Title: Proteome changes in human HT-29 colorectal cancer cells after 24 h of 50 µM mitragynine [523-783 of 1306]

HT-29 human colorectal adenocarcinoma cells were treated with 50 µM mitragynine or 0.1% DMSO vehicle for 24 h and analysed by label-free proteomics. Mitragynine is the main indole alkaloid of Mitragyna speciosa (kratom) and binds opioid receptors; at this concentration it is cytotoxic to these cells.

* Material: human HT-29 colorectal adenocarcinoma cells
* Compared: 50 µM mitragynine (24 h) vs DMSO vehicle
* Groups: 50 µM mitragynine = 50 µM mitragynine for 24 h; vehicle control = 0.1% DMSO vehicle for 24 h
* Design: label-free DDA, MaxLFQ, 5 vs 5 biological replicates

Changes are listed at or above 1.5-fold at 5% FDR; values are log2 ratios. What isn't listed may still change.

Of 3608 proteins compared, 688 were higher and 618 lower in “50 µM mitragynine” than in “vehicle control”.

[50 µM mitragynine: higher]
* RSF1 (Remodeling and spacing factor 1)  +1.1, 5/5 agree, q=2e-06
* RPL39 (Large ribosomal subunit protein eL39)  +1.1, 5/5 agree, q=4e-05
* RPS6 (Small ribosomal subunit protein eS6)  +1.1, 5/5 agree, q=4e-10
* KRI1 (Protein KRI1 homolog)  +1.1, 5/5 agree, q=9e-07
* RPL37A (Large ribosomal subunit protein eL43)  +1.1, 5/5 agree, q=0.0001
* POLR1G (DNA-directed RNA polymerase I subunit RPA34)  +1.1, 5/5 agree, q=4e-09
* CD2BP2 (CD2 antigen cytoplasmic tail-binding protein 2)  +1.1, 4/4 agree, q=0.03
* ZNF768 (Zinc finger protein 768)  +1.1, 5/5 agree, q=2e-08
* SLC38A2 (Sodium-coupled neutral amino acid symporter 2)  +1.1, 5/5 agree, q=1e-06
* NDFIP1 (NEDD4 family-interacting protein 1)  +1.1, 5/5 agree, q=0.0005
* NKTR (NK-tumor recognition protein)  +1.1, 5/5 agree, q=3e-06
* FTSJ3 (pre-rRNA 2'-O-ribose RNA methyltransferase FTSJ3)  +1.1, 5/5 agree, q=2e-09
* MRPS14 (Small ribosomal subunit protein uS14m)  +1.1, 5/5 agree, q=8e-09
* KTI12 (Protein KTI12 homolog)  +1.1, 5/5 agree, q=0.0009
* RPL4 (Large ribosomal subunit protein uL4)  +1.1, 5/5 agree, q=4e-09
* PHGDH (D-3-phosphoglycerate dehydrogenase)  +1.1, 5/5 agree, q=3e-08
* RPL14 (Large ribosomal subunit protein eL14)  +1.0, 5/5 agree, q=1e-09
* YY1 (Transcriptional repressor protein YY1)  +1.0, 5/5 agree, q=4e-06
* ALG2 (Alpha-1,3/1,6-mannosyltransferase ALG2)  +1.0, 5/5 agree, q=3e-06
* TMEM33 (Transmembrane protein 33)  +1.0, 5/5 agree, q=2e-08
* PPAN (Suppressor of SWI4 1 homolog)  +1.0, 5/5 agree, q=3e-05
* USP36 (Ubiquitin carboxyl-terminal hydrolase 36)  +1.0, 5/5 agree, q=1e-07
* EP300 (Histone acetyltransferase p300)  +1.0, 5/5 agree, q=5e-05
* RNMT (mRNA cap guanine-N(7) methyltransferase)  +1.0, 5/5 agree, q=0.004
* HELZ2 (3'-5' exoribonuclease HELZ2)  +1.0, 5/5 agree, q=3e-09
* ZC3H14 (Zinc finger CCCH domain-containing protein 14)  +1.0, 5/5 agree, q=0.0001
* UMPS (Uridine 5'-monophosphate synthase)  +1.0, 5/5 agree, q=0.0001
* XPR1 (Solute carrier family 53 member 1)  +1.0, 4/4 agree, q=3e-05
* SURF6 (Surfeit locus protein 6)  +1.0, 5/5 agree, q=6e-09
* RABGAP1 (Rab GTPase-activating protein 1)  +1.0, 5/5 agree, q=3e-07
* FAU (Ubiquitin-like FUBI-ribosomal protein eS30 fusion protein)  +1.0, 5/5 agree, q=1e-07
* SLC35E1 (Solute carrier family 35 member E1)  +1.0, 5/5 agree, q=4e-08
* SUZ12 (Polycomb protein SUZ12)  +1.0, 5/5 agree, q=2e-08
* PGM3 (Phosphoacetylglucosamine mutase)  +1.0, 5/5 agree, q=0.02
* NDRG1 (Protein NDRG1)  +1.0, 5/5 agree, q=8e-06
* MBD2 (Methyl-CpG-binding domain protein 2)  +1.0, 5/5 agree, q=2e-06
* MTA2 (Metastasis-associated protein MTA2)  +1.0, 5/5 agree, q=3e-08
* CIAPIN1 (Anamorsin)  +1.0, 4/4 agree, q=0.006
* HSPG2 (Basement membrane-specific heparan sulfate proteoglycan core protein)  +1.0, 5/5 agree, q=5e-09
* ZMYM4 (Zinc finger MYM-type protein 4)  +1.0, 5/5 agree, q=6e-06
* ARHGEF2 (Rho guanine nucleotide exchange factor 2)  +1.0, 5/5 agree, q=0.0001
* RPL18 (Large ribosomal subunit protein eL18)  +1.0, 5/5 agree, q=5e-08
* EBNA1BP2 (Probable rRNA-processing protein EBP2)  +1.0, 5/5 agree, q=4e-09
* DDX24 (ATP-dependent RNA helicase DDX24)  +1.0, 5/5 agree, q=8e-09
* CTPS2 (CTP synthase 2)  +1.0, 4/4 agree, q=0.008
* H2AC18 (Histone H2A type 2-A)  +1.0, 5/5 agree, q=2e-07
* WNK1 (Serine/threonine-protein kinase WNK1)  +1.0, 5/5 agree, q=0.004
* MIB1 (E3 ubiquitin-protein ligase MIB1)  +1.0, 5/5 agree, q=0.0007
* GOLM1 (Golgi membrane protein 1)  +1.0, 5/5 agree, q=9e-06
* RRP1 (Ribosomal RNA processing protein 1 homolog A)  +1.0, 5/5 agree, q=3e-07
* ANKZF1 (tRNA endonuclease ANKZF1)  +1.0, 5/5 agree, q=0.006
* PPP2R1A (Serine/threonine-protein phosphatase 2A 65 kDa regulatory subunit A alpha isoform)  +1.0, 5/5 agree, q=2e-06
* RPL36 (Large ribosomal subunit protein eL36)  +1.0, 5/5 agree, q=1e-07
* ALDH1A3 (Retinaldehyde dehydrogenase 3)  +1.0, 5/5 agree, q=5e-05
* NOP16 (Nucleolar protein 16)  +1.0, 5/5 agree, q=1e-07
* SRSF4 (Serine/arginine-rich splicing factor 4)  +1.0, 5/5 agree, q=5e-08
* NOL8 (Nucleolar protein 8)  +1.0, 5/5 agree, q=0.05
* CDKN2A (Tumor suppressor ARF)  +1.0, 5/5 agree, q=5e-06
* MTDH (Protein LYRIC)  +1.0, 5/5 agree, q=1e-06
* DSP (Desmoplakin)  +1.0, 5/5 agree, q=2e-09
* MRPL34 (Large ribosomal subunit protein bL34m)  +1.0, 5/5 agree, q=1e-07
* PRRC2A (Protein PRRC2A)  +1.0, 5/5 agree, q=8e-06
* NEPRO (Nucleolus and neural progenitor protein)  +1.0, 5/5 agree, q=3e-05
* JAGN1 (Protein jagunal homolog 1)  +1.0, 5/5 agree, q=9e-07
* IGF2R (Cation-independent mannose-6-phosphate receptor)  +1.0, 5/5 agree, q=0.0004
* GCHFR (GTP cyclohydrolase 1 feedback regulatory protein)  +1.0, 5/5 agree, q=2e-05
* LMO7 (LIM domain only protein 7)  +1.0, 5/5 agree, q=1e-07
* SFT2D3 (Vesicle transport protein SFT2C)  +1.0, 5/5 agree, q=1e-07
* TONSL (Tonsoku-like protein)  +1.0, 5/5 agree, q=0.001
* HLA-A (HLA class I histocompatibility antigen, A alpha chain)  +1.0, 5/5 agree, q=1e-07
* KTN1 (Kinectin)  +1.0, 5/5 agree, q=0.002
* NONO (Non-POU domain-containing octamer-binding protein)  +1.0, 5/5 agree, q=2e-09
* TP53BP1 (TP53-binding protein 1)  +1.0, 5/5 agree, q=1e-07
* SPEN (Msx2-interacting protein)  +1.0, 5/5 agree, q=0.004
* PRPF38B (Pre-mRNA-splicing factor 38B)  +1.0, 5/5 agree, q=1e-08
* B2R959 (cDNA, FLJ94229, highly similar to Homo sapiens heterogeneous nuclear ribonucleoprotein L (HNRPL),mRNA)  +1.0, 4/4 agree, q=0.0007
* EWSR1 (RNA-binding protein EWS)  +1.0, 5/5 agree, q=2e-08
* TRAM1 (Translocating chain-associated membrane protein 1)  +1.0, 5/5 agree, q=3e-09
* SPRY4 (Protein sprouty homolog 4)  +1.0, 4/4 agree, q=0.0007
* NGDN (Neuroguidin)  +1.0, 5/5 agree, q=1e-07
* UBXN4 (UBX domain-containing protein 4)  +1.0, 5/5 agree, q=0.0005
* CASZ1 (Zinc finger protein castor homolog 1)  +1.0, 5/5 agree, q=1e-06
* ARFGEF1 (Brefeldin A-inhibited guanine nucleotide-exchange protein 1)  +1.0, 5/5 agree, q=3e-06
* RPL21 (Large ribosomal subunit protein eL21)  +1.0, 5/5 agree, q=1e-07
* YIPF3 (Protein YIPF3)  +1.0, 5/5 agree, q=9e-06
* CEACAM1 (Cell adhesion molecule CEACAM1)  +1.0, 5/5 agree, q=0.0003
* ARMCX3 (Armadillo repeat-containing X-linked protein 3)  +1.0, 5/5 agree, q=5e-05
* SIGIRR (Single Ig IL-1-related receptor)  +1.0, 5/5 agree, q=1e-05
* ZNF24 (Zinc finger protein 24)  +1.0, 5/5 agree, q=6e-05
* PPL (Periplakin)  +0.9, 5/5 agree, q=6e-08
* RPL34 (Large ribosomal subunit protein eL34)  +0.9, 5/5 agree, q=3e-05
* ZNF592 (Zinc finger protein 592)  +0.9, 5/5 agree, q=2e-08
* TAOK2 (Serine/threonine-protein kinase TAO2)  +0.9, 5/5 agree, q=0.002
* RBM34 (RNA-binding protein 34)  +0.9, 5/5 agree, q=1e-07
* RPL6 (Large ribosomal subunit protein eL6)  +0.9, 5/5 agree, q=3e-08
* TRPS1 (Zinc finger transcription factor Trps1)  +0.9, 5/5 agree, q=0.007
* RACGAP1 (Rac GTPase-activating protein 1)  +0.9, 5/5 agree, q=7e-06
* RPL27A (Large ribosomal subunit protein uL15)  +0.9, 5/5 agree, q=5e-09
* ARHGDIB (Rho GDP-dissociation inhibitor 2)  +0.9, 5/5 agree, q=0.0002
* ZMYM2 (Zinc finger MYM-type protein 2)  +0.9, 5/5 agree, q=8e-05
* TES (Testin)  +0.9, 5/5 agree, q=2e-08
* SNTB1 (Beta-1-syntrophin)  +0.9, 5/5 agree, q=5e-06
* NOL7 (U3 small nucleolar RNA-associated protein NOL7)  +0.9, 5/5 agree, q=4e-07
* CLCC1 (Chloride channel CLIC-like protein 1)  +0.9, 5/5 agree, q=2e-06
* ITPRID2 (Protein ITPRID2)  +0.9, 4/4 agree, q=0.003
* KIF23 (Kinesin-like protein KIF23)  +0.9, 5/5 agree, q=8e-07
* FMR1 (Fragile X messenger ribonucleoprotein 1)  +0.9, 5/5 agree, q=1e-07
* PRKCD (Protein kinase C delta type)  +0.9, 5/5 agree, q=6e-06
* REEP4 (Receptor expression-enhancing protein 4)  +0.9, 5/5 agree, q=2e-06
* KRTCAP3 (Keratinocyte-associated protein 3)  +0.9, 5/5 agree, q=0.002
* PSAT1 (Phosphoserine aminotransferase)  +0.9, 5/5 agree, q=7e-08
* RBM15 (RNA-binding protein 15)  +0.9, 5/5 agree, q=9e-08
* CFH (Complement factor H)  +0.9, 5/5 agree, q=1e-05
* BCLAF1 (Bcl-2-associated transcription factor 1)  +0.9, 5/5 agree, q=8e-08
* CCDC59 (Thyroid transcription factor 1-associated protein 26)  +0.9, 5/5 agree, q=2e-05
* TFIP11 (Tuftelin-interacting protein 11)  +0.9, 5/5 agree, q=7e-06
* TMEM41B (Transmembrane protein 41B)  +0.9, 5/5 agree, q=0.0002
* DDX27 (Probable ATP-dependent RNA helicase DDX27)  +0.9, 5/5 agree, q=4e-09
* RPS24 (Small ribosomal subunit protein eS24)  +0.9, 5/5 agree, q=3e-09
* LAD1 (Ladinin-1)  +0.9, 5/5 agree, q=8e-08
* TXNRD1 (Thioredoxin reductase 1, cytoplasmic)  +0.9, 5/5 agree, q=4e-08
* SON (Protein SON)  +0.9, 5/5 agree, q=2e-08
* JPT2 (Jupiter microtubule associated homolog 2)  +0.9, 5/5 agree, q=5e-07
* TOMM7 (Mitochondrial import receptor subunit TOM7 homolog)  +0.9, 5/5 agree, q=0.0002
* CAT (Catalase)  +0.9, 5/5 agree, q=1e-09
* POF1B (Protein POF1B)  +0.9, 5/5 agree, q=4e-09
* CKAP4 (Cytoskeleton-associated protein 4)  +0.9, 5/5 agree, q=9e-09
* BRIX1 (Ribosome biogenesis protein BRX1 homolog)  +0.9, 5/5 agree, q=2e-08
* MKI67 (Proliferation marker protein Ki-67)  +0.9, 5/5 agree, q=2e-08
* RPL32 (Large ribosomal subunit protein eL32)  +0.9, 5/5 agree, q=2e-08
* KNOP1 (Lysine-rich nucleolar protein 1)  +0.9, 5/5 agree, q=7e-07

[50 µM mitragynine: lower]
* TEX10 (Testis-expressed protein 10)  -0.9, 5/5 agree, q=5e-09
* PITRM1 (Presequence protease, mitochondrial)  -0.9, 5/5 agree, q=1e-07
* STARD10 (START domain-containing protein 10)  -0.9, 5/5 agree, q=2e-06
* ECT2 (Protein ECT2)  -0.9, 3/3 agree, q=0.0001
* NOC4L (Nucleolar complex protein 4 homolog)  -0.9, 5/5 agree, q=1e-06
* SRP9 (Signal recognition particle 9 kDa protein)  -0.9, 5/5 agree, q=2e-07
* MRPL23 (Large ribosomal subunit protein uL23m)  -0.9, 5/5 agree, q=2e-07
* PUS7 (Pseudouridylate synthase 7 homolog)  -0.9, 5/5 agree, q=2e-07
* NLN (Neurolysin, mitochondrial)  -0.9, 4/5 agree, q=0.03
* ATP5PB (ATP synthase peripheral stalk subunit b, mitochondrial)  -0.9, 5/5 agree, q=2e-09
* H1-4 (Histone H1.4)  -0.9, 5/5 agree, q=1e-06
* ARF6 (ADP-ribosylation factor 6)  -0.9, 5/5 agree, q=0.0009
* KGD4 (Alpha-ketoglutarate dehydrogenase component 4)  -0.9, 5/5 agree, q=4e-05
* MED23 (Mediator of RNA polymerase II transcription subunit 23)  -0.9, 5/5 agree, q=1e-05
* PRDX3 (Thioredoxin-dependent peroxide reductase, mitochondrial)  -0.9, 5/5 agree, q=1e-07
* IDI1 (Isopentenyl-diphosphate Delta-isomerase 1)  -0.9, 5/5 agree, q=0.0004
* DDTL (D-dopachrome decarboxylase-like protein)  -0.9, 5/5 agree, q=1e-05
* OSTC (Oligosaccharyltransferase complex subunit OSTC)  -0.9, 5/5 agree, q=8e-05
* DDB1 (DNA damage-binding protein 1)  -0.9, 5/5 agree, q=3e-06
* CPNE2 (Copine-2)  -0.9, 4/5 agree, q=0.004
* RUSF1 (RUS family member 1)  -0.9, 5/5 agree, q=3e-06
* UBR5 (E3 ubiquitin-protein ligase UBR5)  -0.9, 4/4 agree, q=0.006
* AP1G2 (AP-1 complex subunit gamma-like 2)  -0.9, 5/5 agree, q=0.0005
* SUB1 (Activated RNA polymerase II transcriptional coactivator p15)  -0.9, 5/5 agree, q=4e-06
* SLC25A20 (Mitochondrial carnitine/acylcarnitine carrier protein)  -0.9, 5/5 agree, q=5e-06
* TM9SF3 (Transmembrane 9 superfamily member 3)  -0.8, 5/5 agree, q=2e-06
* SHMT1 (Serine hydroxymethyltransferase, cytosolic)  -0.8, 5/5 agree, q=0.0004
* DYNLL2 (Dynein light chain 2, cytoplasmic)  -0.8, 5/5 agree, q=0.0001
* STT3A (Dolichyl-diphosphooligosaccharide--protein glycosyltransferase subunit STT3A)  -0.8, 5/5 agree, q=8e-08
* PIN4 (Peptidyl-prolyl cis-trans isomerase NIMA-interacting 4)  -0.8, 5/5 agree, q=2e-05
* TMEM160 (Transmembrane protein 160)  -0.8, 5/5 agree, q=1e-05
* ALG6 (Dolichyl pyrophosphate Man9GlcNAc2 alpha-1,3-glucosyltransferase)  -0.8, 5/5 agree, q=6e-07
* H2BC1 (Histone H2B type 1-A)  -0.8, 5/5 agree, q=0.0005
* BID (BH3-interacting domain death agonist)  -0.8, 5/5 agree, q=6e-07
* MRPS26 (Small ribosomal subunit protein mS26)  -0.8, 5/5 agree, q=3e-07
* MRPS9 (Small ribosomal subunit protein uS9m)  -0.8, 5/5 agree, q=2e-06
* ACOT13 (Acyl-coenzyme A thioesterase 13)  -0.8, 5/5 agree, q=1e-05
* TEX264 (Testis-expressed protein 264)  -0.8, 3/3 agree, q=0.02
* MED16 (Mediator of RNA polymerase II transcription subunit 16)  -0.8, 2/2 agree, q=0.002
* SLC25A13 (Electrogenic aspartate/glutamate antiporter SLC25A13, mitochondrial)  -0.8, 5/5 agree, q=3e-08
* HADHB (Trifunctional enzyme subunit beta, mitochondrial)  -0.8, 5/5 agree, q=5e-09
* ALDH1A1 (Aldehyde dehydrogenase 1A1)  -0.8, 5/5 agree, q=1e-08
* MTCH2 (Mitochondrial carrier homolog 2)  -0.8, 5/5 agree, q=5e-08
* CHMP4B (Charged multivesicular body protein 4b)  -0.8, 5/5 agree, q=2e-06
* MAGOH (Protein mago nashi homolog)  -0.8, 5/5 agree, q=7e-07
* CYFIP1 (Cytoplasmic FMR1-interacting protein 1)  -0.8, 5/5 agree, q=4e-05
* RHEB (GTP-binding protein Rheb)  -0.8, 5/5 agree, q=1e-06
* BCAT2 (Branched-chain-amino-acid aminotransferase, mitochondrial)  -0.8, 5/5 agree, q=1e-05
* SGPL1 (Sphingosine-1-phosphate lyase 1)  -0.8, 5/5 agree, q=3e-08
* IQGAP3 (Ras GTPase-activating-like protein IQGAP3)  -0.8, 5/5 agree, q=1e-05
* APEX1 (DNA repair nuclease/redox regulator APEX1)  -0.8, 5/5 agree, q=2e-08
* TRABD (TraB domain-containing protein)  -0.8, 5/5 agree, q=0.0007
* Q5U071 (High mobility group protein B2)  -0.8, 5/5 agree, q=1e-06
* SLC25A32 (Solute carrier family 25 member 32)  -0.8, 5/5 agree, q=1e-05
* CDK2 (Cyclin-dependent kinase 2)  -0.8, 4/4 agree, q=0.001
* NUTF2 (Nuclear transport factor 2)  -0.8, 4/4 agree, q=0.0005
* PDZD11 (PDZ domain-containing protein 11)  -0.8, 2/2 agree, q=0.002
* WASHC5 (WASH complex subunit 5)  -0.8, 5/5 agree, q=3e-05
* GGCX (Vitamin K-dependent gamma-carboxylase)  -0.8, 5/5 agree, q=0.0002
* MRPS2 (Small ribosomal subunit protein uS2m)  -0.8, 5/5 agree, q=3e-07
* UBE2D3 (Ubiquitin-conjugating enzyme E2 D3)  -0.8, 5/5 agree, q=4e-07
* LETM1 (Mitochondrial proton/calcium exchanger protein)  -0.8, 5/5 agree, q=1e-08
* SPRYD4 (SPRY domain-containing protein 4)  -0.8, 5/5 agree, q=3e-05
* GGCT (Gamma-glutamylcyclotransferase)  -0.8, 4/4 agree, q=4e-06
* S100A6 (Protein S100-A6)  -0.8, 5/5 agree, q=1e-07
* NME3 (Nucleoside diphosphate kinase 3)  -0.8, 5/5 agree, q=6e-08
* MAPK1 (Mitogen-activated protein kinase 1)  -0.8, 5/5 agree, q=8e-07
* DHRS7 (Dehydrogenase/reductase SDR family member 7)  -0.8, 5/5 agree, q=6e-08
* TRMT112 (Multifunctional methyltransferase subunit TRM112-like protein)  -0.8, 5/5 agree, q=2e-05
* A8K586 (AP-3 complex subunit beta)  -0.8, 5/5 agree, q=3e-08
* MGLL (Monoglyceride lipase)  -0.8, 5/5 agree, q=8e-05
* SLC35A2 (UDP-galactose translocator)  -0.8, 5/5 agree, q=4e-06
* EPB41L2 (Band 4.1-like protein 2)  -0.8, 5/5 agree, q=5e-05
* CSNK1D (Casein kinase I isoform delta)  -0.8, 5/5 agree, q=1e-06
* FLOT1 (Flotillin-1)  -0.8, 5/5 agree, q=3e-07
* PRXL2A (Peroxiredoxin-like 2A)  -0.8, 5/5 agree, q=9e-06
* B4DI38 (Adenylyl cyclase-associated protein 1)  -0.8, 5/5 agree, q=2e-07
* ABRACL (Costars family protein ABRACL)  -0.8, 5/5 agree, q=0.0002
* AP1M2 (AP-1 complex subunit mu-2)  -0.8, 5/5 agree, q=2e-08
* PPIA (Peptidyl-prolyl cis-trans isomerase A)  -0.8, 5/5 agree, q=2e-08
* BTF3 (Transcription factor BTF3)  -0.8, 5/5 agree, q=2e-06
* RB1 (Retinoblastoma-associated protein)  -0.8, 5/5 agree, q=0.0002
* FMC1 (Protein FMC1 homolog)  -0.8, 2/2 agree, q=0.0004
* NDUFAF6 (NADH dehydrogenase (ubiquinone) complex I, assembly factor 6)  -0.8, 5/5 agree, q=3e-06
* MCM5 (DNA replication licensing factor MCM5)  -0.8, 5/5 agree, q=1e-07
* CRYZ (Quinone oxidoreductase)  -0.8, 5/5 agree, q=5e-07
* PIGS (GPI-anchor transamidase component PIGS)  -0.8, 5/5 agree, q=9e-08
* HSD17B7 (3-keto-steroid reductase/17-beta-hydroxysteroid dehydrogenase 7)  -0.8, 5/5 agree, q=0.0002
* MAOB (Amine oxidase [flavin-containing] B)  -0.8, 5/5 agree, q=2e-06
* CYSTM1 (Cysteine-rich and transmembrane domain-containing protein 1)  -0.8, 3/3 agree, q=0.001
* MLYCD (Malonyl-CoA decarboxylase, mitochondrial)  -0.8, 5/5 agree, q=1e-05
* TMX2 (Thioredoxin-related transmembrane protein 2)  -0.8, 5/5 agree, q=1e-07
* TRAP1 (Heat shock protein 75 kDa, mitochondrial)  -0.8, 5/5 agree, q=3e-05
* UGT1A6 (UDP-glucuronosyltransferase 1A6)  -0.8, 5/5 agree, q=1e-06
* VDAC2 (Non-selective voltage-gated ion channel VDAC2)  -0.8, 5/5 agree, q=2e-08
* HEATR1 (HEAT repeat-containing protein 1)  -0.8, 5/5 agree, q=1e-07
* COX6B1 (Cytochrome c oxidase subunit 6B1)  -0.8, 5/5 agree, q=9e-05
* COLGALT1 (Procollagen galactosyltransferase 1)  -0.8, 5/5 agree, q=2e-06
* MEST (Mesoderm-specific transcript homolog protein)  -0.8, 5/5 agree, q=5e-05
* UBE2N (Ubiquitin-conjugating enzyme E2 N)  -0.8, 5/5 agree, q=2e-06
* ARF5 (ADP-ribosylation factor 5)  -0.8, 5/5 agree, q=3e-06
* RPLP1 (Large ribosomal subunit protein P1)  -0.8, 5/5 agree, q=0.006
* CBR4 (3-oxoacyl-[acyl-carrier-protein] reductase)  -0.8, 5/5 agree, q=5e-05
* PDCD6 (Programmed cell death protein 6)  -0.8, 5/5 agree, q=8e-07
* ACOX1 (Acyl-coenzyme A oxidase)  -0.8, 5/5 agree, q=7e-06
* LPCAT1 (Lysophosphatidylcholine acyltransferase 1)  -0.8, 5/5 agree, q=0.0008
* SLC25A22 (Mitochondrial glutamate carrier 1)  -0.8, 5/5 agree, q=4e-08
* DECR2 (Peroxisomal 2,4-dienoyl-CoA reductase [(3E)-enoyl-CoA-producing])  -0.8, 5/5 agree, q=0.001
* TOM1 (Target of Myb1 membrane trafficking protein)  -0.8, 5/5 agree, q=0.0005
* NDUFAF2 (NADH dehydrogenase [ubiquinone] 1 alpha subcomplex assembly factor 2)  -0.8, 5/5 agree, q=1e-07
* DCXR (L-xylulose reductase)  -0.8, 5/5 agree, q=3e-05
* MOGS (Mannosyl-oligosaccharide glucosidase)  -0.8, 5/5 agree, q=3e-09
* ADPGK (ADP-dependent glucokinase)  -0.8, 5/5 agree, q=2e-06
* SMC3 (Structural maintenance of chromosomes protein 3)  -0.8, 5/5 agree, q=1e-06
* EIF5A (Eukaryotic translation initiation factor 5A-1)  -0.8, 5/5 agree, q=3e-05
* RPAP1 (RNA polymerase II-associated protein 1)  -0.8, 4/4 agree, q=0.0003
* AQR (RNA helicase aquarius)  -0.8, 5/5 agree, q=5e-08
* HDGF (Hepatoma-derived growth factor)  -0.8, 5/5 agree, q=2e-06
* TOMM20 (Mitochondrial import receptor subunit TOM20 homolog)  -0.8, 5/5 agree, q=2e-07
* ATP8B1 (Phospholipid-transporting ATPase IC)  -0.8, 5/5 agree, q=8e-05
* NCEH1 (Neutral cholesterol ester hydrolase 1)  -0.8, 5/5 agree, q=8e-07
* WDR75 (WD repeat-containing protein 75)  -0.7, 5/5 agree, q=1e-05
* FERMT1 (Fermitin family homolog 1)  -0.7, 5/5 agree, q=7e-05
* ANXA2 (Annexin A2)  -0.7, 5/5 agree, q=2e-08
* RPUSD4 (Pseudouridylate synthase RPUSD4, mitochondrial)  -0.7, 5/5 agree, q=0.0004
* GBA1 (Lysosomal acid glucosylceramidase)  -0.7, 5/5 agree, q=7e-07
* UTP4 (U3 small nucleolar RNA-associated protein 4 homolog)  -0.7, 5/5 agree, q=8e-08
* NDUFS2 (NADH dehydrogenase [ubiquinone] iron-sulfur protein 2, mitochondrial)  -0.7, 5/5 agree, q=1e-08
* TST (Thiosulfate sulfurtransferase)  -0.7, 5/5 agree, q=8e-06
* GRB7 (Growth factor receptor-bound protein 7)  -0.7, 5/5 agree, q=1e-06